HAUS augmin-like complex subunit 7 (HAUS7), Homo sapiens

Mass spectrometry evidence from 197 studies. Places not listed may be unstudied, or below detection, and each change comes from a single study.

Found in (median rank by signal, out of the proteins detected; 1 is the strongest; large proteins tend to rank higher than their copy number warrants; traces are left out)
  blastocyst [#1500 of 5800 (1 study)]
  iPSC-derived macrophages [#1900 of 9100 (1 study)]
  2-cell embryo [#1800 of 6100 (1 study)]
  germinal vesicle oocytes [#1900 of 6000 (1 study)]
  iPSC-derived midbrain progenitor cells [#2000 of 6700 (1 study)]
  embryoid bodies [#2200 of 7200 (1 study)]
  UM-UC-3 cells [#2000 of 5200 (1 study)]
  BLM cells [#2600 of 7700 (1 study)]
  skeletal muscle fibers [#1800 of 3200 (1 study)]
  SK-MEL-147 cells [#2800 of 8000 (1 study)]
  UT-7 cells [#2400 of 5900 (1 study)]
  KG-1 cells [#2700 of 6000 (1 study)]
  NCI-H2030 cells [#3100 of 7900 (1 study)]
  LPS141 cells [#3100 of 8200 (1 study)]
  NLF cells [#2100 of 3600 (1 study)]
  NB4 cells [#2700 of 6000 (1 study)]
  OCI-Ly1 cells [#3200 of 7900 (1 study)]
  OECM-1 cells [#2900 of 6700 (1 study)]
  KG-1a cells [#2800 of 6000 (1 study)]
  BT-549 cells [#3200 of 7500 (1 study)]
  ovarian clear cell carcinoma cells [#3000 of 6100 (1 study)]
  NCI-H1975 cells [#3400 of 7900 (1 study)]
  A549 cells (Homo sapiens with Simian adenovirus Y25 with Severe acute respiratory syndrome coronavirus 2) [#3100 of 6400 (1 study)]
  HAP1 cells [#3500 of 7600 (5 studies, 1200 to 5900)]
  MCF7 cells [#3200 of 6400 (5 studies, 1500 to 5800)]
  Mono-Mac-6 cells [#3100 of 6000 (1 study)]
  SK-MEL-28 cells [#4200 of 11000 (1 study)]
  MDA-MB-231 cells [#3600 of 7700 (5 studies, 1700 to 5000)]
  HEK293T cells [#3500 of 7200 (14 studies, middle half 3200 to 4700)]
  U-937 cells [#3300 of 6400 (3 studies, 2500 to 3600)]
  THP-1 macrophages [#3300 of 6300 (2 studies, 2100 to 4500)]
  MelJuSo cells [#3400 of 6700 (1 study)]
  SH-SY5Y cells [#3700 of 7500 (6 studies, 1500 to 5300)]
  OCI-AML3 cells [#3300 of 6000 (1 study)]
  K029A cells [#3500 of 6600 (1 study)]
  Jurkat cells [#3600 of 6800 (7 studies, 2400 to 4400)]
  1321N1 cells [#4600 of 11000 (1 study)]
  SEM cells [#4000 of 8100 (1 study)]
  RKO cells [#3700 of 7000 (3 studies, 3500 to 3800)]
  OCI-AML2 cells [#3400 of 6100 (1 study)]
  naive pluripotent stem cells [#2900 of 4300 (1 study)]
  HT-29 cells [#3700 of 6800 (1 study)]
  MV4-11 cells [#3400 of 6000 (1 study)]
  SNU-C5 cells (Homo sapiens with Escherichia coli) [#4300 of 9100 (1 study)]
  A2780 cells [#3800 of 7300 (1 study)]
  MOLT-4 cells [#3400 of 5600 (2 studies, 2700 to 4100)]
  Flp-In 293 cells [#3900 of 7700 (1 study)]
  RC-K8 cells [#4000 of 7800 (1 study)]
  HMC3 cells [#4100 of 8200 (1 study)]
  JJN-3 cells [#4200 of 8400 (1 study)]
  foreskin fibroblasts [#3900 of 7200 (1 study)]
  SNU-C5 cells [#4100 of 8000 (1 study)]
  SKM-1 cells [#3600 of 6000 (1 study)]
  Huh7 cells [#4700 of 10000 (2 studies, 2800 to 6700)]
  A549 cells [#4000 of 7500 (13 studies, middle half 3500 to 4600)]
  Hs 578T cells [#3500 of 5500 (1 study)]
  U1 cells (Homo sapiens with Human immunodeficiency virus 1) [#3800 of 6400 (1 study)]
  MEG-01 cells [#4100 of 7400 (1 study)]
  T-ALL cells [#4100 of 7500 (1 study)]
  OVCAR-8 cells [#3800 of 6300 (2 studies, 3400 to 4100)]
  A431 cells [#4300 of 8000 (2 studies, 3100 to 5500)]
  SW1990 cells [#4000 of 7000 (1 study)]
  A549-ACE2 cells [#3400 of 5100 (1 study)]
  NCI-H929 cells [#4400 of 8500 (1 study)]
  A549-ACE2 cells (Homo sapiens with Severe acute respiratory syndrome coronavirus 2) [#3500 of 5200 (1 study)]
  K562 cells [#4100 of 7300 (11 studies, middle half 3300 to 4800)]
  H460 cells [#4000 of 6500 (1 study)]
  QBI-293 cells [#4100 of 7000 (1 study)]
  SK-MEL-2 cells [#4000 of 6600 (1 study)]
  U2OS cells [#4300 of 7400 (3 studies, 3800 to 5000)]
  Panc 10.05 cells [#3700 of 5500 (1 study)]
  HEK293 cells [#4200 of 7100 (13 studies, middle half 2800 to 4900)]
  A549 cells (Homo sapiens with Human adenovirus C serotype 5) [#3800 of 5600 (1 study)]
  A375 cells [#4000 of 6200 (5 studies, 3600 to 5400)]
  GAMG cells [#4200 of 7000 (2 studies, 3400 to 5100)]
  MM.1S cells [#4600 of 8300 (1 study)]
  DLD-1 cells [#4900 of 9300 (2 studies, 3400 to 6500)]
  PANC-1 cells [#4600 of 8200 (2 studies, 4400 to 4900)]
  GSC456 glioblastoma stem cells [#4300 of 7000 (1 study)]
  RS4;11 cells [#3900 of 5800 (1 study)]
  A549-ACE2 cells (Homo sapiens with Severe acute respiratory syndrome-related coronavirus) [#3900 of 5700 (1 study)]
  embryonic stem cells [#5000 of 9300 (2 studies, 4500 to 5500)]
  SW480 cells [#4800 of 8500 (3 studies, 3900 to 5400)]
  THP-1 macrophages (Homo sapiens with Vaccinia virus) [#4500 of 7200 (1 study)]
  HCT116 cells [#4900 of 8500 (6 studies, 4200 to 5200)]
  cancer cell lines [#4500 of 6900 (2 studies, 4300 to 4600)]
  NALM-6 cells [#4800 of 8100 (1 study)]
  HMy2.C1R cells [#4700 of 7700 (1 study)]
  THP-1 cells [#4200 of 6100 (1 study)]
  neural stem cells [#5000 of 8400 (2 studies, 4600 to 5400)]
  OV81.2 cells [#4700 of 7200 (1 study)]
  iPSC-derived cardiomyocytes [#5100 of 8600 (2 studies, 3900 to 6300)]
  glioblastoma cells [#4700 of 7200 (1 study)]
  cultured breast cell line [#4600 of 6900 (1 study)]
  LM2 cells [#4700 of 7100 (1 study)]
  HEK293 Flp-In cells [#5100 of 8400 (1 study)]
  MIA PaCa-2 cells [#4600 of 7000 (3 studies, 3500 to 5300)]
  iPSC-derived neural cells [#5100 of 8300 (1 study)]
  MCF7 and T47D cells [#4800 of 7400 (1 study)]
  PC-3 cells [#4900 of 7500 (4 studies, 4100 to 5700)]
  TEX cells [#4600 of 6800 (1 study)]
  A-498 cells [#4800 of 7400 (1 study)]
  KBM-7 cells [#4900 of 7500 (1 study)]
  prostate cancer cells [#5500 of 9600 (1 study)]
  A549 cells (Homo sapiens with Influenza A virus) [#5300 of 8800 (2 studies, 5100 to 5500)]
  OPM-2 cells [#5100 of 8100 (1 study)]
  LP-1 cells [#5100 of 8100 (1 study)]
  A549-hACE2 cells (Homo sapiens with Severe acute respiratory syndrome coronavirus 2) [#4700 of 6700 (1 study)]
  LS180 cells [#5900 of 11000 (1 study)]
  A549-hACE2 cells [#4700 of 6700 (1 study)]
  BT-20 cells [#5300 of 8100 (1 study)]
  ARPE-19 cells [#5300 of 8300 (1 study)]
  MDA-MB-468 cells [#5500 of 8800 (2 studies, 4600 to 6500)]
  urothelial cells (Homo sapiens with BK polyomavirus) [#5200 of 7500 (1 study)]
  mobilized peripheral blood CD34+ cells [#5500 of 8300 (1 study)]
  urothelial cells [#5200 of 7500 (1 study)]
  HT-1080 cells [#5700 of 8900 (1 study)]
  LS1034 cells [#5400 of 7900 (1 study)]
  leukemic stem/progenitor cells [#5400 of 7800 (1 study)]
  lymphoma cell lines [#5900 of 9100 (1 study)]
  SW620 cells [#5500 of 7900 (1 study)]
  Merkel cell carcinoma xenograft tumor (Homo sapiens with Mus musculus) [#6500 of 11000 (1 study)]
  D283 Med cells [#6200 of 9600 (1 study)]
  MAST109 cells [#6000 of 8700 (1 study)]

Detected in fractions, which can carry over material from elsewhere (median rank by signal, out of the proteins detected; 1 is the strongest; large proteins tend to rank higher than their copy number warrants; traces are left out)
  KE-37 cells, centrosomes [#420 of 3000 (1 study)]

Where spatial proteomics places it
  nucleus (UniProt gives cytoplasm and cytoskeleton) [Flp-In 293 cells, CFBE41o- cells]

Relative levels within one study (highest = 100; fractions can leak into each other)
  haematopoietic and lymphoid cancer cell lines 100, kidney cancer cell lines 87, bone cancer cell lines 76, central nervous system cancer cell lines 68, down to biliary tract cancer cell lines 43
  SUM149PT cells 100, BT-20 cells 67, CAL-51 cells 67, MDA-MB-157 cells 62, down to HCC1419 cells 40
  embryoid bodies 100, induced pluripotent stem cells 89, foreskin fibroblasts 47
  UT-7 cells 100, KG-1 cells 88, NB4 cells 82, KG-1a cells 79, down to MM6 cells 36
  HEK293T cells 100, Jurkat cells 80, SK-N-AS cells 55, CAL-33 cells 33

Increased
  EBV infection (4 days) vs uninfected — primary B cells isolated from human peripheral blood and cultured — 1.6-fold (n=3)
  EBV infection (7 days) vs uninfected — primary B cells isolated from human peripheral blood and cultured — 1.7-fold (n=3)
  MG132 vs untreated, in wild type — mitochondria isolated from human HEK293 cells — 1.7-fold (n=3)
  MG132 vs DMSO in complete medium — human HEK293T cells — 1.9-fold (n=4)
  replicative senescence vs proliferative cells — human IMR90 lung fibroblasts — 1.5-fold (n=4)
  day 2 vs day 0 of neuronal differentiation — H9 human embryonic stem cells differentiating into induced neurons by NGN2 induction — 1.4-fold (n=2)
  day 6 vs day 0 of neuronal differentiation — H9 human embryonic stem cells differentiating into induced neurons by NGN2 induction — 1.4-fold (n=2)
  day 8 vs day 0 of neuronal differentiation — H9 human embryonic stem cells differentiating into induced neurons by NGN2 induction — 1.4-fold (n=2)
  day 10 vs day 0 of neuronal differentiation — H9 human embryonic stem cells differentiating into induced neurons by NGN2 induction — 1.4-fold (n=2)
  chronic BRAF-inhibitor resistant vs parental, both DMSO-treated — human K029A melanoma cells — 1.6-fold (n=3)
  large cell neuroendocrine carcinoma vs adenocarcinoma — early-stage non-small cell lung cancer tumours — 1.6-fold (n=10)
  palbociclib alone (enlarged) vs palbociclib plus Torin1 for 6 days — human RPE1 cells arrested in G1 with palbociclib — 1.7-fold (n=3)
  enlarged cells vs contact-inhibited cells, both in palbociclib for 6 days — human RPE1 cells arrested in G1 with palbociclib — 1.6-fold (n=3)

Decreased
  6 Gy irradiation (48 h) vs untreated, in PBRM1 knockout cells — human 1BR3-hTERT immortalized fibroblasts — 1.9-fold (n=2)
  bleomycin (60 ug/mL, 72 h) vs DMSO control — human A549 lung adenocarcinoma cells — 1.6-fold (n=5)
  cortical organoids (IDMA medium) vs undifferentiated iPSCs — 10-week cortical organoids differentiated from human induced pluripotent stem cells vs human induced pluripotent stem cells (UCLiOO017-A-1 line) — quantified only in iPSC (n=3)
  14 days of differentiation (PBS) vs undifferentiated — human neural stem cells differentiated in culture for 14 days vs human neural stem cells in culture — 1.6-fold (n=3)
  embryoid body differentiation vs undifferentiated stem cells — embryoid bodies differentiated from human HS980 embryonic stem cells vs human HS980 embryonic stem cells — 1.5-fold (n=3)
  orthochromatic stage vs polychromatophilic stage — FACS-sorted erythroid cells from in vitro differentiation of human CD34+ hematopoietic stem and progenitor cells — 1.7-fold (n=4)
  indisulam (24 h) vs DMSO — human HCT116 cells — 1.5-fold (n=6)
  PHD2 and GSTP1 double knockout vs control — human HT29 colorectal cancer cells — 1.7-fold (n=3)
  Inflachromene (5 days) vs untreated — proliferative early-passage human IMR90 lung fibroblasts — 3.4-fold (n=3)
  DMAG-17 (3 days) vs untreated — proliferative early-passage human IMR90 lung fibroblasts — 1.8-fold (n=3)
  serum starvation (0.01% FBS, 1 day) vs complete medium — proliferative early-passage human IMR90 lung fibroblasts — 2.8-fold (n=3)
  induced hepatocytes vs iPSCs, both control — induced hepatocytes differentiated from human iPSCs in culture vs human induced pluripotent stem cells — 2-fold (n=5)
  Ngn2-induced neurons (18 days) vs hiPSCs — human hiPSC-derived Ngn2-induced neurons vs human hiPSCs — 52-fold (n=2)
  day 14 of neuronal induction vs undifferentiated iPSCs — human iPSC-derived cells carrying doxycycline-inducible NGN2, cultured feeder-free — 2.2-fold (n=3)
  day 60 vs day 5 of maturation, wild type — human iPSC-derived cardiomyocytes — 4.5-fold (n=3)
  day 60 vs day 5 of maturation, cTnC D65A mutant — human iPSC-derived cardiomyocytes — 2.5-fold (n=3)
  day 4 of differentiation vs day 0 iPSCs — human Ff-I01 iPSCs differentiated into hepatocyte-like cells in 2D culture — 1.6-fold (n=2)
  day 7 of differentiation vs day 0 iPSCs — human Ff-I01 iPSCs differentiated into hepatocyte-like cells in 2D culture — 2.2-fold (n=3)
  day 9 of differentiation vs day 0 iPSCs — human Ff-I01 iPSCs differentiated into hepatocyte-like cells in 2D culture — 2.1-fold (n=3)
  day 11 of differentiation vs day 0 iPSCs — human Ff-I01 iPSCs differentiated into hepatocyte-like cells in 2D culture — 2.2-fold (n=3); this study has 3 more such comparisons
  apical-out suspension culture vs Matrigel culture, both in differentiation medium for 6 days — human jejunal enteroids derived from adult stem cells — 2.8-fold (n=4)
  differentiation day 2 (48 h) vs proliferating myoblasts (day -1) — immortalized human KM155C25 skeletal muscle satellite cells — 1.5-fold (n=3)
  differentiation day 3 (72 h) vs proliferating myoblasts (day -1) — immortalized human KM155C25 skeletal muscle satellite cells — 1.7-fold (n=3)
  differentiation day 4 (96 h) vs proliferating myoblasts (day -1) — immortalized human KM155C25 skeletal muscle satellite cells — 1.9-fold (n=3)
  10 nM R1881 vs ethanol vehicle — human LNCaP cells grown in charcoal-stripped serum medium — quantified only in vehicle (n=3)
  day 15 of differentiation vs day 0, wild type — human LUHMES cells differentiated towards neurons in culture — 5.1-fold (n=3)
  palbociclib (7 days) vs DMSO, in serum-containing medium — human MDA-MB-231 breast cancer cells — 1.5-fold (n=2)
  JPH203 vs untreated — human MIA PaCa-2 pancreatic cancer cells — 1.4-fold (n=3)
  YKL-06-102 (24 h) vs DMSO — human MM.1S multiple myeloma cells — 1.3-fold (n=2)
  E14 (1 µM, 18 h) vs DMSO — human MM.1S multiple myeloma cells — 1.7-fold (n=4)
  100 nM crenolanib vs DMSO control — human MOLM-14 acute myeloid leukemia cells — 1.5-fold (n=3)
  PRLX-93936 (500 nM, 10 h) vs DMSO — human PANC-1 pancreatic cancer cells — 2.3-fold (n=3)
  day 59 duct-like organoids vs day 13 pancreatic progenitors — pancreatic cells differentiated in vitro from human embryonic stem cell line HUES8 — 1.6-fold (n=3)
  500 nM brequinar (7 days) vs DMSO — human PaTu-8902 pancreatic cancer cells — 1.7-fold (n=3)
  5 uM brequinar (7 days) vs DMSO — human PaTu-8902 pancreatic cancer cells — 1.6-fold (n=3)
  day 18 vs day 0 of neuronal induction, 2D culture — human ReNcell neural stem cells differentiated into neurons — 2.2-fold (n=2)
  retinoic acid then retinoic acid plus TPA in 10% FBS for 6 days vs undifferentiated — human SH-SY5Y neuroblastoma cells — 1.6-fold (n=3)
  differentiation for 10 days vs undifferentiated, wild type — human SH-SY5Y neuroblastoma cells — 2.9-fold (n=3)
  doxycycline-induced EWSR1-FLI1 knockdown vs untreated — human SK-ES-1 Ewing sarcoma cells with doxycycline-inducible EWSR1-FLI1 shRNA — 1.9-fold (n=3)
  acidic pH 6.4 vs pH 7.4, both in hypoxia — human SW1222 colorectal cancer cells — 1.5-fold (n=3)

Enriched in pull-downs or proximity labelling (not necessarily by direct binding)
  biotin labeling vs no biotin, both after bafilomycin A1 pretreatment — streptavidin pull-downs from human cells expressing miniTurbo-OPTN-GFP — 4.5-fold (n=4)
  HA-miniTurboID-DPP9 S730A pull-down vs cells without bait, both with thapsigargin — streptavidin pull-downs of biotinylated proteins from human HEK293 DPP9 knockout Flp-In T-REx cells — quantified only in mTB-DPP9 S730A bait (n=2)
  TurboID-RNF10 (24 h) pull-down vs TurboID-eGFP (6 h induction) pull-down — streptavidin pull-downs of biotinylated proteins from human HEK293 Flp-In cells expressing TurboID-RNF10 vs streptavidin pull-downs of biotinylated proteins from human HEK293 Flp-In cells expressing TurboID-eGFP — 3.6-fold (n=3)
  PSMC2-BirA* pull-down vs BirA* alone — streptavidin pull-downs from human HEK293T (Flp-In T-REx 293) cells with tetracycline-induced expression of the biotin ligase BirA*, grown with biotin — 5.7-fold (n=4)
  APEX2-HspB2 with equimolar HspB3 vs APEX2-NLS control — streptavidin pull-downs of biotinylated proteins from human HEK293T cells — 6.4-fold (n=2)

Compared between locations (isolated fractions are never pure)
  fibroblasts vs iPSCs — Homo sapiens — 1.9-fold lower (n=3)
  foreskin fibroblasts vs HS980 embryonic stem cells — Homo sapiens — 1.6-fold lower (n=3)

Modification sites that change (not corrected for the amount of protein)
  S16 phosphorylation (Q99871): vvDD-IL2 vaccinia virus infection vs mock — human PANC-1 pancreatic carcinoma cells — 1.9-fold lower (n=4)
  S16 phosphorylation (Q99871): DYRK1A(WT)-SFB overexpression vs parental — human RPE-1 retinal pigment epithelial cells — 1.9-fold lower (n=4)
  S16 phosphorylation (Q99871): kinase-dead DYRK1A(K188R)-SFB vs wild-type DYRK1A-SFB overexpression — human RPE-1 retinal pigment epithelial cells — 1.8-fold higher (n=4)